# Proteins captured with His-tagged Erv from Leishmania tarentolae promastigotes under denaturing conditions

Erv is a sulfhydryl oxidase of the mitochondrial intermembrane space that helps imported proteins form disulfide bonds. Kinetoplastid parasites such as Leishmania lack Mia40, the partner oxidoreductase that Erv relies on in yeast and animals. Here the endogenous Erv gene of cultured L. tarentolae promastigotes was tagged with eight histidines. Tagged and untagged parental parasites, labelled with light or heavy amino acids, were mixed, their thiols blocked with N-ethylmaleimide, and the mixture was purified on nickel beads under denaturing, non-reducing conditions, so that only proteins covalently bound to Erv through disulfides should co-purify.

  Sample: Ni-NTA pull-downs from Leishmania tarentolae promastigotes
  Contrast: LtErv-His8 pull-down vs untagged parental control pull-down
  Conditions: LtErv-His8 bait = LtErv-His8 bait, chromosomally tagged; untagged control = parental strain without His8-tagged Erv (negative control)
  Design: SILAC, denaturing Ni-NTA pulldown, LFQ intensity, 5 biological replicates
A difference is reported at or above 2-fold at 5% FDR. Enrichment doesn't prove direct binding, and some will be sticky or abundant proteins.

Of 230 proteins compared, 2 were enriched.

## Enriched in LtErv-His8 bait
{"gene_name": "LtaP15.0980", "protein_id": "LtaP15.0980.mRNA-p1", "name": "Hypothetical protein, conserved (GO function: oxidation reduction)", "fold_change": "4.4x", "consistent_replicates": "5/5", "q": 0.02}
{"gene_name": "LtaP08.0670", "protein_id": "LtaP08.0670.mRNA-p1", "name": "Hypothetical protein, unknown function", "fold_change": "2.8x", "consistent_replicates": "4/4", "q": 0.02}

Very few proteins are enriched over the untagged control, as expected under such harsh denaturing conditions. The top hit is a conserved hypothetical protein annotated with an oxidation–reduction function. The second is a protein of unknown function that may be a non-specific catch.